**Fam13c Protein FAM13C, Mus musculus**

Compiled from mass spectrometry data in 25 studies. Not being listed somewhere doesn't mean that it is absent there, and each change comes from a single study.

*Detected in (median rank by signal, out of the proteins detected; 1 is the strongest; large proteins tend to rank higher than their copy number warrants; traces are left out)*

- striatum  rank 3400 of 8800 (1 study)
- cerebral cortex  rank 3200 of 7000 (3 studies, 2400 to 3800)
- late 1-cell embryo  rank 3000 of 5200 (2 studies, 2700 to 3200)
- late 2-cell embryo  rank 3100 of 5200 (2 studies, 2900 to 3300)
- MII oocytes  rank 3400 of 5200 (2 studies, 3200 to 3700)
- cerebellum  rank 3800 of 6000 (1 study)
- glomerulus  rank 4100 of 6300 (1 study)
- brain  rank 4400 of 6900 (7 studies, 3100 to 5400)
- brain endothelial cells  rank 4700 of 7200 (1 study)
- thalamus  rank 5400 of 8800 (1 study)
- cortical neurons  rank 5600 of 8600 (1 study)
- glomeruli  rank 6400 of 9700 (1 study)

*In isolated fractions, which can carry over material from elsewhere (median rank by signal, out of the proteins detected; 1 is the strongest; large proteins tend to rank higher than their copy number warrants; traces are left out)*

- brain microvessels, microvascular fragments  rank 2500 of 9100 (1 study)

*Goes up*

- brain of C57BL/6J mice | 4 weeks vs 1 week of age | quantified only in 4 weeks (n=9)

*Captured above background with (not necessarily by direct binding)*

- streptavidin pull-downs of biotinylated proteins from cortex of adult mice with astrocyte-specific AAV expression | astrocyte TurboID pull-down vs tdTomato control pull-down, both PBS-injected | 2.8× (n=3)
- anti-HA pull-downs from immortalized mouse embryonic fibroblasts | LysoTag lysosome IP vs mock IP, wild-type VPS35 | quantified only in WT lysosome IP (n=6)

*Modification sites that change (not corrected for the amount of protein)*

- S130 phosphorylation (Q9DBR2): ULK1/ULK2 double knockout mouse embryonic fibroblasts | HBSS starvation (1 h) vs fed DMEM, in ULK1-re-expressing cells | 1.8× lower (n=5)
- S315 phosphorylation (Q9DBR2): cultured hippocampal neurons from mouse embryos (DIV21) | high KCl (56 mM, 5 min) vs low KCl (5.6 mM, 5 min) | 2.1× higher (n=4)
- S405 phosphorylation (Q9DBR2): ULK1/ULK2 double knockout mouse embryonic fibroblasts | human ULK1 re-expression vs vector control, both starved in HBSS | 1.8× lower (n=5)
- S406 phosphorylation (Q9DBR2): mouse 3T3-L1 adipocytes differentiated in culture | chronic insulin vs untreated, both insulin-stimulated | 2.4× higher (n=4)
- S406 phosphorylation (Q9DBR2): mouse 3T3-L1 adipocytes differentiated in culture | dexamethasone vs untreated, both insulin-stimulated | 5.8× lower (n=4)
- S562 phosphorylation (Q9DBR2): hippocampus of adult male C57BL/6N mice | pilocarpine-induced status epilepticus vs mock treatment, both 4 h after, diazepam given to both | 1.7× lower (n=4)